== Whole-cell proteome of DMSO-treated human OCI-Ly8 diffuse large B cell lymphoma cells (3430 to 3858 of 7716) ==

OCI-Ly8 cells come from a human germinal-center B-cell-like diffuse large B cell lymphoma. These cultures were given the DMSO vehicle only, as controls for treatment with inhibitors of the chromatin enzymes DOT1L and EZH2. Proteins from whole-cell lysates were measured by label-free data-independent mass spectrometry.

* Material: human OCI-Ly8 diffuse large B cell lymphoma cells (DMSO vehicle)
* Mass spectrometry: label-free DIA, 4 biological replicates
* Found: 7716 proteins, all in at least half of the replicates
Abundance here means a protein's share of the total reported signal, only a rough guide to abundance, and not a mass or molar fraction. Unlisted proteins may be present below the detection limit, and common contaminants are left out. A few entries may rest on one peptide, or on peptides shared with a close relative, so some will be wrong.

3430. INTS1 – Integrator complex subunit 1  21 ppm
3431. PHF3 – PHD finger protein 3  21 ppm
3432. STX17 – Syntaxin-17  21 ppm
3433. INTS7 – Integrator complex subunit 7  20 ppm
3434. MORC2 – ATPase MORC2  20 ppm
3435. MICAL3 – [F-actin]-monooxygenase MICAL3  20 ppm
3436. GTF2A2 – Transcription initiation factor IIA subunit 2  20 ppm
3437. CASC3 – Protein CASC3  20 ppm
3438. SEC16A – Protein transport protein Sec16A  20 ppm
3439. JAK3 – Tyrosine-protein kinase JAK3  20 ppm
3440. UPF2 – Regulator of nonsense transcripts 2  20 ppm
3441. SLC4A1AP – Kanadaptin  20 ppm
3442. FRYL – Protein furry homolog-like  20 ppm
3443. MIEN1 – Migration and invasion enhancer 1  20 ppm
3444. ATPAF2 – ATP synthase mitochondrial F1 complex assembly factor 2  20 ppm
3445. TWF1 – Twinfilin-1  20 ppm
3446. NCK1 – SH2/SH3 adapter protein NCK1  20 ppm
3447. GTF3C3 – General transcription factor 3C polypeptide 3  20 ppm
3448. ELP2 – Elongator complex protein 2  20 ppm
3449. WDR6 – tRNA (34-2'-O)-methyltransferase regulator WDR6  20 ppm
3450. SMAD4 – Mothers against decapentaplegic homolog 4  20 ppm
3451. PATZ1 – POZ-, AT hook-, and zinc finger-containing protein 1  20 ppm
3452. PDLIM7 – PDZ and LIM domain protein 7  20 ppm
3453. CPVL – Probable serine carboxypeptidase CPVL  20 ppm
3454. DGKZ – Diacylglycerol kinase zeta  20 ppm
3455. PRIM1 – DNA primase small subunit  20 ppm
3456. CD86 – T-lymphocyte activation antigen CD86  20 ppm
3457. TIMM17B – Mitochondrial import inner membrane translocase subunit Tim17-B  20 ppm
3458. NUBP1 – Cytosolic Fe-S cluster assembly factor NUBP1  20 ppm
3459. TBL2 – Transducin beta-like protein 2  20 ppm
3460. FBXO22 – F-box only protein 22  20 ppm
3461. KCTD10 – BTB/POZ domain-containing adapter for CUL3-mediated RhoA degradation protein 3  20 ppm
3462. SRPK2 – SRSF protein kinase 2  20 ppm
3463. DGLUCY – D-glutamate cyclase, mitochondrial  20 ppm
3464. SLC25A33 – Solute carrier family 25 member 33  20 ppm
3465. CGGBP1 – CGG triplet repeat-binding protein 1  20 ppm
3466. RNF113A – E3 ubiquitin-protein ligase RNF113A  20 ppm
3467. UBE2Q1 – Ubiquitin-conjugating enzyme E2 Q1  20 ppm
3468. DNASE2 – Deoxyribonuclease-2-alpha  20 ppm
3469. POLA1 – DNA polymerase alpha catalytic subunit  20 ppm
3470. ALDH1L2 – Mitochondrial 10-formyltetrahydrofolate dehydrogenase  20 ppm
3471. YIPF4 – Protein YIPF4  20 ppm
3472. NDUFA7 – NADH dehydrogenase [ubiquinone] 1 alpha subcomplex subunit 7  20 ppm
3473. BAZ2A – Bromodomain adjacent to zinc finger domain protein 2A  20 ppm
3474. GYS1 – Glycogen [starch] synthase, muscle  20 ppm
3475. GFM2 – Ribosome-releasing factor 2, mitochondrial  20 ppm
3476. FANCD2 – Fanconi anemia group D2 protein  20 ppm
3477. ADPRS – ADP-ribosylhydrolase ARH3  20 ppm
3478. ZNF24 – Zinc finger protein 24  20 ppm
3479. PXMP2 – Peroxisomal membrane protein 2  20 ppm
3480. HACL1 – 2-hydroxyacyl-CoA lyase 1  20 ppm
3481. RABGGTA – Geranylgeranyl transferase type-2 subunit alpha  20 ppm
3482. TYK2 – Non-receptor tyrosine-protein kinase TYK2  20 ppm
3483. HEXIM1 – Protein HEXIM1  20 ppm
3484. TIFA – TRAF-interacting protein with FHA domain-containing protein A  20 ppm
3485. ZMYND8 – MYND-type zinc finger-containing chromatin reader ZMYND8  20 ppm
3486. GLA – Alpha-galactosidase A  20 ppm
3487. VPS33A – Vacuolar protein sorting-associated protein 33A  20 ppm
3488. CDC20 – Cell division cycle protein 20 homolog  20 ppm
3489. SLC1A4 – Neutral amino acid transporter A  20 ppm
3490. IMMP2L – Mitochondrial inner membrane protease subunit 2  20 ppm
3491. PHAX – Phosphorylated adapter RNA export protein  20 ppm
3492. EIPR1 – EARP and GARP complex-interacting protein 1  20 ppm
3493. GPAT4 – Glycerol-3-phosphate acyltransferase 4  20 ppm
3494. PURB – Transcriptional regulator protein Pur-beta  20 ppm
3495. GMNN – Geminin  20 ppm
3496. ZC3H8 – Zinc finger CCCH domain-containing protein 8  20 ppm
3497. CSNK1D – Casein kinase I isoform delta  20 ppm
3498. SMC6 – Structural maintenance of chromosomes protein 6  20 ppm
3499. NPC2 – NPC intracellular cholesterol transporter 2  20 ppm
3500. DHRS7B – Dehydrogenase/reductase SDR family member 7B  20 ppm
3501. VAC14 – Protein VAC14 homolog  20 ppm
3502. ZNF384 – Zinc finger protein 384  20 ppm
3503. WASHC2A – WASH complex subunit 2A  20 ppm
3504. GOSR1 – Golgi SNAP receptor complex member 1  20 ppm
3505. ZMYM4 – Zinc finger MYM-type protein 4  20 ppm
3506. HINT3 – Adenosine 5'-monophosphoramidase HINT3  20 ppm
3507. RAF1 – RAF proto-oncogene serine/threonine-protein kinase  20 ppm
3508. CCDC59 – Thyroid transcription factor 1-associated protein 26  20 ppm
3509. SEPTIN1 – Septin-1  20 ppm
3510. ATP2A1 – Sarcoplasmic/endoplasmic reticulum calcium ATPase 1  20 ppm, found in 3 of 4
3511. TRUB2 – Pseudouridylate synthase TRUB2, mitochondrial  20 ppm
3512. PI4KA – Phosphatidylinositol 4-kinase alpha  20 ppm
3513. DERPC – Decreased expression in renal and prostate cancer protein  20 ppm
3514. RAD1 – Cell cycle checkpoint protein RAD1  20 ppm
3515. RELT – Tumor necrosis factor receptor superfamily member 19L  20 ppm
3516. FAM118B – Protein FAM118B  20 ppm
3517. BOD1L1 – Biorientation of chromosomes in cell division protein 1-like 1  20 ppm
3518. FECH – Ferrochelatase, mitochondrial  20 ppm
3519. UTP25 – U3 small nucleolar RNA-associated protein 25 homolog  20 ppm
3520. PAXIP1 – PAX-interacting protein 1  20 ppm
3521. CHCHD1 – Small ribosomal subunit protein mS37  19 ppm
3522. TRAPPC13 – Trafficking protein particle complex subunit 13  19 ppm
3523. SPATS2L – SPATS2-like protein  19 ppm
3524. MRM1 – rRNA methyltransferase 1, mitochondrial  19 ppm
3525. GIPC1 – PDZ domain-containing protein GIPC1  19 ppm
3526. CMBL – Carboxymethylenebutenolidase homolog  19 ppm
3527. LZIC – Protein LZIC  19 ppm
3528. STX5 – Syntaxin-5  19 ppm
3529. CYB5R1 – NADH-cytochrome b5 reductase 1  19 ppm
3530. CDK5RAP1 – Mitochondrial tRNA methylthiotransferase CDK5RAP1  19 ppm
3531. ETV6 – Transcription factor ETV6  19 ppm
3532. PIP4K2A – Phosphatidylinositol 5-phosphate 4-kinase type-2 alpha  19 ppm
3533. VMA22 – Vacuolar ATPase assembly protein VMA22  19 ppm
3534. EXOSC2 – Exosome complex component RRP4  19 ppm
3535. GTF2H1 – General transcription factor IIH subunit 1  19 ppm
3536. CC2D1A – Coiled-coil and C2 domain-containing protein 1A  19 ppm
3537. PPIE – Peptidyl-prolyl cis-trans isomerase E  19 ppm
3538. TOMM22 – Mitochondrial import receptor subunit TOM22 homolog  19 ppm
3539. RNF149 – E3 ubiquitin-protein ligase RNF149  19 ppm
3540. AKAP8L – A-kinase anchor protein 8-like  19 ppm
3541. MGME1 – Mitochondrial genome maintenance exonuclease 1  19 ppm
3542. AKAP1 – A-kinase anchor protein 1, mitochondrial  19 ppm
3543. RAB9A – Ras-related protein Rab-9A  19 ppm
3544. BCL2L13 – Bcl-2-like protein 13  19 ppm
3545. CNOT3 – CCR4-NOT transcription complex subunit 3  19 ppm
3546. NEDD4L – E3 ubiquitin-protein ligase NEDD4-like  19 ppm
3547. ATM – Serine-protein kinase ATM  19 ppm
3548. GXYLT1 – Glucoside xylosyltransferase 1  19 ppm
3549. RABGEF1 – Rab5 GDP/GTP exchange factor  19 ppm
3550. SKA3 – Spindle and kinetochore-associated protein 3  19 ppm
3551. OSTC – Oligosaccharyltransferase complex subunit OSTC  19 ppm
3552. LIMD1 – LIM domain-containing protein 1  19 ppm
3553. CASP4 – Caspase-4  19 ppm
3554. HEXB – Beta-hexosaminidase subunit beta  19 ppm
3555. PIK3CD – Phosphatidylinositol 4,5-bisphosphate 3-kinase catalytic subunit delta isoform  19 ppm
3556. RPP25L – Ribonuclease P protein subunit p25-like protein  19 ppm
3557. PI4KB – Phosphatidylinositol 4-kinase beta  19 ppm
3558. WDR11 – WD repeat-containing protein 11  19 ppm
3559. FUNDC2 – FUN14 domain-containing protein 2  19 ppm
3560. ARHGAP4 – Rho GTPase-activating protein 4  19 ppm
3561. DEF6 – Differentially expressed in FDCP 6 homolog  19 ppm
3562. TRANK1 – TPR and ankyrin repeat-containing protein 1  19 ppm
3563. GMPPA – Mannose-1-phosphate guanylyltransferase regulatory subunit alpha  19 ppm
3564. NHLRC2 – NHL repeat-containing protein 2  19 ppm
3565. H2BC12L – Histone H2B type F-S  19 ppm
3566. UBIAD1 – UbiA prenyltransferase domain-containing protein 1  19 ppm
3567. HMG20B – SWI/SNF-related matrix-associated actin-dependent regulator of chromatin subfamily E member 1-related  19 ppm
3568. PINX1 – PIN2/TERF1-interacting telomerase inhibitor 1  19 ppm
3569. RBMX2 – RNA-binding motif protein, X-linked 2  19 ppm
3570. SLC25A24 – Mitochondrial adenyl nucleotide antiporter SLC25A24  19 ppm
3571. TBCC – Tubulin-specific chaperone C  19 ppm
3572. ACADVL – Very long-chain specific acyl-CoA dehydrogenase, mitochondrial  19 ppm
3573. RAB5B – Ras-related protein Rab-5B  19 ppm
3574. SELENOK – Selenoprotein K  19 ppm
3575. MFSD1 – Lysosomal dipeptide transporter MFSD1  19 ppm
3576. ARID2 – AT-rich interactive domain-containing protein 2  19 ppm
3577. TIMM13 – Mitochondrial import inner membrane translocase subunit Tim13  19 ppm
3578. NUP43 – Nucleoporin Nup43  19 ppm
3579. DPYSL2 – Dihydropyrimidinase-related protein 2  19 ppm
3580. MAP7D1 – MAP7 domain-containing protein 1  19 ppm
3581. IFI35 – Interferon-induced 35 kDa protein  19 ppm
3582. SPOUT1 – 28S rRNA (uridine-N(3))-methyltransferase  19 ppm
3583. LPGAT1 – Acyl-CoA:lysophosphatidylglycerol acyltransferase 1  19 ppm
3584. HPDL – 4-hydroxyphenylpyruvate dioxygenase-like protein  19 ppm
3585. ICAM5 – Intercellular adhesion molecule 5  19 ppm, found in 3 of 4
3586. PAXBP1 – PAX3- and PAX7-binding protein 1  19 ppm
3587. ARID4A – AT-rich interactive domain-containing protein 4A  19 ppm
3588. VPS13A – Intermembrane lipid transfer protein VPS13A  19 ppm
3589. MYO1C – Unconventional myosin-Ic  19 ppm
3590. DNAJB6 – DnaJ homolog subfamily B member 6  19 ppm
3591. SOS1 – Son of sevenless homolog 1  19 ppm
3592. PRCP – Lysosomal Pro-X carboxypeptidase  19 ppm
3593. ICAM3 – Intercellular adhesion molecule 3  19 ppm
3594. TGIF2 – Homeobox protein TGIF2  19 ppm
3595. TRAPPC4 – Trafficking protein particle complex subunit 4  19 ppm
3596. UIMC1 – BRCA1-A complex subunit RAP80  19 ppm
3597. CCDC88B – Coiled-coil domain-containing protein 88B  19 ppm
3598. TBC1D1 – TBC1 domain family member 1  19 ppm
3599. NAF1 – H/ACA ribonucleoprotein complex non-core subunit NAF1  19 ppm
3600. EXOC4 – Exocyst complex component 4  19 ppm
3601. OS9 – Protein OS-9  19 ppm
3602. MIS18BP1 – Mis18-binding protein 1  19 ppm
3603. FAM32A – Protein FAM32A  19 ppm
3604. NDUFB9 – NADH dehydrogenase [ubiquinone] 1 beta subcomplex subunit 9  19 ppm
3605. NUMB – Protein numb homolog  19 ppm
3606. NVL – Nuclear valosin-containing protein-like  19 ppm
3607. LRRC58 – Leucine-rich repeat-containing protein 58  19 ppm
3608. CAPN7 – Calpain-7  19 ppm
3609. NDFIP1 – NEDD4 family-interacting protein 1  19 ppm
3610. KIF20B – Kinesin-like protein KIF20B  19 ppm
3611. THUMPD2 – U6 snRNA (guanine-N(2))-methyltransferase THUMPD2  19 ppm
3612. MED4 – Mediator of RNA polymerase II transcription subunit 4  19 ppm
3613. EXOC3 – Exocyst complex component 3  19 ppm
3614. GMPPB – Mannose-1-phosphate guanylyltransferase catalytic subunit beta  19 ppm
3615. MTA3 – Metastasis-associated protein MTA3  19 ppm
3616. SETDB2 – Histone-lysine N-methyltransferase SETDB2  19 ppm
3617. ARL1 – ADP-ribosylation factor-like protein 1  19 ppm
3618. PI4K2A – Phosphatidylinositol 4-kinase type 2-alpha  19 ppm
3619. ADD3 – Gamma-adducin  19 ppm
3620. BARD1 – BRCA1-associated RING domain protein 1  18 ppm
3621. ORC2 – Origin recognition complex subunit 2  18 ppm
3622. RALBP1 – RalA-binding protein 1  18 ppm
3623. MTO1 – 5-taurinomethyluridine-[tRNA] synthase subunit MTO1, mitochondrial  18 ppm
3624. ICAM1 – Intercellular adhesion molecule 1  18 ppm
3625. CTU1 – Cytoplasmic tRNA 2-thiolation protein 1  18 ppm
3626. TSPAN13 – Tetraspanin-13  18 ppm
3627. KNOP1 – Lysine-rich nucleolar protein 1  18 ppm
3628. CHUK – Inhibitor of nuclear factor kappa-B kinase subunit alpha  18 ppm
3629. TUBGCP6 – Gamma-tubulin complex component 6  18 ppm
3630. EEF1AKMT4 – EEF1A lysine methyltransferase 4  18 ppm
3631. NAA16 – N-alpha-acetyltransferase 16, NatA auxiliary subunit  18 ppm
3632. FAM91A1 – Protein FAM91A1  18 ppm
3633. DCTD – Deoxycytidylate deaminase  18 ppm
3634. LAMTOR2 – Ragulator complex protein LAMTOR2  18 ppm
3635. SUN1 – SUN domain-containing protein 1  18 ppm
3636. BACH2 – Transcription regulator protein BACH2  18 ppm
3637. MADD – MAP kinase-activating death domain protein  18 ppm
3638. ERCC2 – General transcription and DNA repair factor IIH helicase subunit XPD  18 ppm
3639. FIBP – Acidic fibroblast growth factor intracellular-binding protein  18 ppm
3640. SELENOO – Protein adenylyltransferase SelO, mitochondrial  18 ppm
3641. ESYT2 – Extended synaptotagmin-2  18 ppm
3642. AP3M1 – AP-3 complex subunit mu-1  18 ppm
3643. CNOT10 – CCR4-NOT transcription complex subunit 10  18 ppm
3644. GTF3C1 – General transcription factor 3C polypeptide 1  18 ppm
3645. PRRC2B – Protein PRRC2B  18 ppm
3646. ATG7 – Ubiquitin-like modifier-activating enzyme ATG7  18 ppm
3647. SLC26A6 – Solute carrier family 26 member 6  18 ppm, found in 3 of 4
3648. GSN – Gelsolin  18 ppm
3649. RBPJ – Recombining binding protein suppressor of hairless  18 ppm
3650. SENP3 – Sentrin-specific protease 3  18 ppm
3651. RMDN1 – Regulator of microtubule dynamics protein 1  18 ppm
3652. CEP131 – Centrosomal protein of 131 kDa  18 ppm
3653. RCOR1 – REST corepressor 1  18 ppm
3654. ENY2 – Transcription and mRNA export factor ENY2  18 ppm
3655. CMTR1 – Cap-specific mRNA (nucleoside-2'-O-)-methyltransferase 1  18 ppm
3656. RNF214 – RING finger protein 214  18 ppm
3657. ESS2 – Splicing factor ESS-2 homolog  18 ppm
3658. VPS11 – Vacuolar protein sorting-associated protein 11 homolog  18 ppm
3659. MGAT2 – Alpha-1,6-mannosyl-glycoprotein 2-beta-N-acetylglucosaminyltransferase  18 ppm
3660. AICDA – Single-stranded DNA cytosine deaminase  18 ppm
3661. AKIRIN2 – Akirin-2  18 ppm
3662. COX16 – Cytochrome c oxidase assembly protein COX16 homolog, mitochondrial  18 ppm
3663. STK38 – Serine/threonine-protein kinase 38  18 ppm
3664. IL16 – Pro-interleukin-16  18 ppm
3665. TMEM106B – Transmembrane protein 106B  18 ppm
3666. ACSL5 – Long-chain-fatty-acid--CoA ligase 5  18 ppm
3667. FBXO9 – F-box only protein 9  18 ppm
3668. LPCAT1 – Lysophosphatidylcholine acyltransferase 1  18 ppm
3669. ASCC1 – Activating signal cointegrator 1 complex subunit 1  18 ppm
3670. INTS11 – Integrator complex subunit 11  18 ppm
3671. PLEKHF2 – Pleckstrin homology domain-containing family F member 2  18 ppm
3672. CASP1 – Caspase-1  18 ppm
3673. TMEM41A – Transmembrane protein 41A  18 ppm
3674. CTNNA1 – Catenin alpha-1  18 ppm
3675. POLR3B – DNA-directed RNA polymerase III subunit RPC2  18 ppm
3676. COMMD3 – COMM domain-containing protein 3  18 ppm
3677. CENPV – Centromere protein V  18 ppm
3678. ZNF280C – Zinc finger protein 280C  18 ppm
3679. NUCB2 – Nucleobindin-2  18 ppm
3680. ARL6IP4 – ADP-ribosylation factor-like protein 6-interacting protein 4  18 ppm
3681. MTFP1 – Mitochondrial fission process protein 1  18 ppm
3682. Mgu – Uroporphyrinogen-III synthase  18 ppm
3683. PHPT1 – 14 kDa phosphohistidine phosphatase  18 ppm
3684. ANAPC10 – Anaphase-promoting complex subunit 10  18 ppm
3685. DCTN4 – Dynactin subunit 4  18 ppm
3686. ARHGAP35 – Rho GTPase-activating protein 35  18 ppm
3687. TRIM33 – E3 ubiquitin-protein ligase TRIM33  18 ppm
3688. PARP2 – Poly [ADP-ribose] polymerase 2  18 ppm
3689. APOL3 – Apolipoprotein L3  18 ppm
3690. PALD1 – Paladin  18 ppm
3691. SPIN1 – Spindlin-1  18 ppm
3692. FAM210A – Protein FAM210A  18 ppm
3693. MTIF2 – Translation initiation factor IF-2, mitochondrial  18 ppm
3694. DIS3L2 – DIS3-like exonuclease 2  18 ppm
3695. HEBP2 – Heme-binding protein 2  18 ppm
3696. CD79A – B-cell antigen receptor complex-associated protein alpha chain  18 ppm
3697. PPP4R1 – Serine/threonine-protein phosphatase 4 regulatory subunit 1  18 ppm
3698. GEMIN2 – Gem-associated protein 2  18 ppm
3699. USP24 – Ubiquitin carboxyl-terminal hydrolase 24  18 ppm
3700. SMARCAD1 – SWI/SNF-related matrix-associated actin-dependent regulator of chromatin subfamily A containing DEAD/H box 1  18 ppm
3701. ANKLE2 – Ankyrin repeat and LEM domain-containing protein 2  18 ppm
3702. C1orf198 – Uncharacterized protein C1orf198  18 ppm
3703. KPNA6 – Importin subunit alpha-7  18 ppm
3704. GNPAT – Dihydroxyacetone phosphate acyltransferase  18 ppm
3705. DYM – Dymeclin  18 ppm
3706. MCRIP2 – MAPK regulated corepressor interacting protein 2  18 ppm
3707. SH2D4A – SH2 domain-containing protein 4A  18 ppm
3708. CHAC2 – Glutathione-specific gamma-glutamylcyclotransferase 2  18 ppm
3709. ZDHHC13 – Palmitoyltransferase ZDHHC13  18 ppm
3710. GOLGA2 – Golgin subfamily A member 2  18 ppm
3711. TMEM126B – Complex I assembly factor TMEM126B, mitochondrial  18 ppm
3712. YEATS4 – YEATS domain-containing protein 4  18 ppm
3713. COMMD2 – COMM domain-containing protein 2  18 ppm
3714. ERLIN2 – Erlin-2  18 ppm
3715. ZNF608 – Zinc finger protein 608  18 ppm
3716. DVL1 – Segment polarity protein dishevelled homolog DVL-1  18 ppm
3717. ASMTL – Probable bifunctional dTTP/UTP pyrophosphatase/methyltransferase protein  17 ppm
3718. NBAS – NBAS subunit of NRZ tethering complex  17 ppm
3719. PUS3 – tRNA pseudouridine(38/39) synthase  17 ppm
3720. SLC30A7 – Zinc transporter 7  17 ppm
3721. ITGB7 – Integrin beta-7  17 ppm
3722. CLCN3 – H(+)/Cl(-) exchange transporter 3  17 ppm
3723. TXNRD2 – Thioredoxin reductase 2, mitochondrial  17 ppm
3724. MED23 – Mediator of RNA polymerase II transcription subunit 23  17 ppm
3725. ACBD6 – Acyl-CoA-binding domain-containing protein 6  17 ppm
3726. ZNF579 – Zinc finger protein 579  17 ppm
3727. EXOC2 – Exocyst complex component 2  17 ppm
3728. IKBKG – NF-kappa-B essential modulator  17 ppm
3729. TUBGCP4 – Gamma-tubulin complex component 4  17 ppm
3730. NEMP1 – Nuclear envelope integral membrane protein 1  17 ppm
3731. SHOC2 – Leucine-rich repeat protein SHOC-2  17 ppm
3732. RAB22A – Ras-related protein Rab-22A  17 ppm
3733. DNTTIP1 – Deoxynucleotidyltransferase terminal-interacting protein 1  17 ppm
3734. RTF1 – RNA polymerase-associated protein RTF1 homolog  17 ppm
3735. ELOA – Elongin-A  17 ppm
3736. SLX9 – Ribosome biogenesis protein SLX9 homolog  17 ppm
3737. NOMO3/NOMO2 – BOS complex subunit NOMO3  17 ppm
3738. SZRD1 – SUZ RNA-binding domain-containing  17 ppm
3739. TNFRSF10A – Tumor necrosis factor receptor superfamily member 10A  17 ppm
3740. NFKBIE – NF-kappa-B inhibitor epsilon  17 ppm
3741. MEAF6 – Chromatin modification-related protein MEAF6  17 ppm
3742. TLK2 – Serine/threonine-protein kinase tousled-like 2  17 ppm
3743. MAP4K2 – Mitogen-activated protein kinase kinase kinase kinase 2  17 ppm
3744. L3MBTL2 – Lethal(3)malignant brain tumor-like protein 2  17 ppm
3745. B3GAT3 – Galactosylgalactosylxylosylprotein 3-beta-glucuronosyltransferase 3  17 ppm
3746. UBAC1 – Ubiquitin-associated domain-containing protein 1  17 ppm
3747. NUP42 – Nucleoporin NUP42  17 ppm
3748. SC5D – Lathosterol oxidase  17 ppm
3749. DPF2 – Zinc finger protein ubi-d4  17 ppm
3750. NUDT19 – Acyl-coenzyme A diphosphatase NUDT19  17 ppm
3751. MPI – Mannose-6-phosphate isomerase  17 ppm
3752. BAD – Bcl2-associated agonist of cell death  17 ppm
3753. EARS2 – Nondiscriminating glutamyl-tRNA synthetase EARS2, mitochondrial  17 ppm
3754. NFATC2 – Nuclear factor of activated T-cells, cytoplasmic 2  17 ppm
3755. DOCK11 – Dedicator of cytokinesis protein 11  17 ppm
3756. VPS52 – Vacuolar protein sorting-associated protein 52 homolog  17 ppm
3757. EPS15 – Epidermal growth factor receptor substrate 15  17 ppm
3758. GCSAM – Germinal center-associated signaling and motility protein  17 ppm
3759. AKNA – Microtubule organization protein AKNA  17 ppm
3760. SIRT5 – NAD-dependent protein deacylase sirtuin-5, mitochondrial  17 ppm
3761. ASH2L – Set1/Ash2 histone methyltransferase complex subunit ASH2  17 ppm
3762. DTNBP1 – Dysbindin  17 ppm
3763. ABT1 – Activator of basal transcription 1  17 ppm
3764. CXXC1 – CXXC-type zinc finger protein 1  17 ppm
3765. ATR – Serine/threonine-protein kinase ATR  17 ppm
3766. ECD – Protein ecdysoneless homolog  17 ppm
3767. ERGIC2 – Endoplasmic reticulum-Golgi intermediate compartment protein 2  17 ppm
3768. PTPN9 – Tyrosine-protein phosphatase non-receptor type 9  17 ppm
3769. KANK1 – KN motif and ankyrin repeat domain-containing protein 1  17 ppm
3770. ITPK1 – Inositol-tetrakisphosphate 1-kinase  17 ppm
3771. RETREG3 – Reticulophagy regulator 3  17 ppm
3772. TMED8 – Protein TMED8  17 ppm
3773. LDAH – Lipid droplet-associated hydrolase  17 ppm
3774. TFDP1 – Transcription factor Dp-1  17 ppm
3775. ARFGEF2 – Brefeldin A-inhibited guanine nucleotide-exchange protein 2  17 ppm
3776. EIF4G3 – Eukaryotic translation initiation factor 4 gamma 3  17 ppm
3777. MAP3K7 – Mitogen-activated protein kinase kinase kinase 7  17 ppm
3778. ARL14EP – ARL14 effector protein  17 ppm
3779. GPATCH1 – G patch domain-containing protein 1  17 ppm
3780. TRAFD1 – TRAF-type zinc finger domain-containing protein 1  17 ppm
3781. JAK1 – Tyrosine-protein kinase JAK1  17 ppm
3782. AEBP2 – Zinc finger protein AEBP2  17 ppm
3783. GALNT1 – Polypeptide N-acetylgalactosaminyltransferase 1  17 ppm
3784. MTIF3 – Translation initiation factor IF-3, mitochondrial  17 ppm
3785. KYAT1 – Kynurenine--oxoglutarate transaminase 1  17 ppm
3786. QTRT1 – Queuine tRNA-ribosyltransferase catalytic subunit 1  17 ppm
3787. RPS6KB2 – Ribosomal protein S6 kinase beta-2  17 ppm
3788. MICALL1 – MICAL-like protein 1  17 ppm
3789. GINS1 – DNA replication complex GINS protein PSF1  17 ppm
3790. HAUS4 – HAUS augmin-like complex subunit 4  17 ppm
3791. NACC1 – Nucleus accumbens-associated protein 1  17 ppm
3792. ZNG1A – Zinc-regulated GTPase metalloprotein activator 1A  17 ppm
3793. SEC24B – Protein transport protein Sec24B  17 ppm
3794. ITM2C – Integral membrane protein 2C  17 ppm
3795. PANK4 – 4'-phosphopantetheine phosphatase  17 ppm
3796. CAMK2G – Calcium/calmodulin-dependent protein kinase type II subunit gamma  17 ppm
3797. WDR26 – WD repeat-containing protein 26  17 ppm
3798. SHPK – Sedoheptulokinase  17 ppm
3799. PIP4K2B – Phosphatidylinositol 5-phosphate 4-kinase type-2 beta  17 ppm
3800. SLMAP – Sarcolemmal membrane-associated protein  17 ppm
3801. LANCL2 – LanC-like protein 2  17 ppm
3802. EXOC1 – Exocyst complex component 1  17 ppm
3803. SCYL2 – SCY1-like protein 2  17 ppm
3804. ZFP91 – E3 ubiquitin-protein ligase ZFP91  17 ppm
3805. EXOSC8 – Exosome complex component RRP43  17 ppm
3806. BLOC1S3 – Biogenesis of lysosome-related organelles complex 1 subunit 3  17 ppm
3807. RASSF7 – Ras association domain-containing protein 7  17 ppm
3808. TRMT1L – tRNA (guanine(27)-N(2))-dimethyltransferase  17 ppm
3809. ILVBL – 2-hydroxyacyl-CoA lyase 2  17 ppm
3810. IRF2BP2 – Interferon regulatory factor 2-binding protein 2  17 ppm
3811. PLCB3 – 1-phosphatidylinositol 4,5-bisphosphate phosphodiesterase beta-3  16 ppm
3812. CHURC1 – Protein Churchill  16 ppm
3813. POLR3A – DNA-directed RNA polymerase III subunit RPC1  16 ppm
3814. PCM1 – Pericentriolar material 1 protein  16 ppm
3815. MMUT – Methylmalonyl-CoA mutase, mitochondrial  16 ppm
3816. MTMR2 – Phosphatidylinositol-3,5-bisphosphate 3-phosphatase MTMR2  16 ppm
3817. CD48 – CD48 antigen  16 ppm
3818. PUS7L – Pseudouridylate synthase PUS7L  16 ppm
3819. TMT1A – Thiol S-methyltransferase TMT1A  16 ppm
3820. PTBP2 – Polypyrimidine tract-binding protein 2  16 ppm
3821. COX7A2 – Cytochrome c oxidase subunit 7A2, mitochondrial  16 ppm
3822. XPNPEP3 – Xaa-Pro aminopeptidase 3  16 ppm
3823. EP300 – Histone acetyltransferase p300  16 ppm
3824. ZCCHC8 – Zinc finger CCHC domain-containing protein 8  16 ppm
3825. CTSA – Lysosomal protective protein  16 ppm
3826. PDCD2L – Programmed cell death protein 2-like  16 ppm
3827. BNIP3 – BCL2/adenovirus E1B 19 kDa protein-interacting protein 3  16 ppm
3828. LYRM4 – LYR motif-containing protein 4  16 ppm
3829. ZNF428 – Zinc finger protein 428  16 ppm
3830. RPS6KB1 – Ribosomal protein S6 kinase beta-1  16 ppm
3831. STAMBPL1 – AMSH-like protease  16 ppm
3832. JTB – Protein JTB  16 ppm
3833. DOCK10 – Dedicator of cytokinesis protein 10  16 ppm
3834. SGPP1 – Sphingosine-1-phosphate phosphatase 1  16 ppm
3835. ZZEF1 – Zinc finger ZZ-type and EF-hand domain-containing protein 1  16 ppm
3836. CD320 – CD320 antigen  16 ppm
3837. URB1 – Nucleolar pre-ribosomal-associated protein 1  16 ppm
3838. SNX15 – Sorting nexin-15  16 ppm
3839. CUX1 – Homeobox protein cut-like 1  16 ppm
3840. POLR2I – DNA-directed RNA polymerase II subunit RPB9  16 ppm
3841. SH2B1 – SH2B adapter protein 1  16 ppm
3842. MTHFS – 5-formyltetrahydrofolate cyclo-ligase  16 ppm
3843. DUSP11 – RNA/RNP complex-1-interacting phosphatase  16 ppm
3844. UNG – Uracil-DNA glycosylase  16 ppm
3845. HRAS – GTPase HRas  16 ppm
3846. CHD3 – Chromodomain-helicase-DNA-binding protein 3  16 ppm
3847. SUN2 – SUN domain-containing protein 2  16 ppm
3848. LIG3 – DNA ligase 3  16 ppm
3849. STAG1 – Cohesin subunit SA-1  16 ppm
3850. ZNF800 – Zinc finger protein 800  16 ppm
3851. ABL1 – Tyrosine-protein kinase ABL1  16 ppm
3852. ASPSCR1 – Tether containing UBX domain for GLUT4  16 ppm
3853. TRAPPC12 – Trafficking protein particle complex subunit 12  16 ppm
3854. PDIA5 – Protein disulfide-isomerase A5  16 ppm
3855. MAN2A1 – Alpha-mannosidase 2  16 ppm
3856. ORMDL2 – ORM1-like protein 2  16 ppm
3857. TRAPPC8 – Trafficking protein particle complex subunit 8  16 ppm
3858. AKT1S1 – Proline-rich AKT1 substrate 1  16 ppm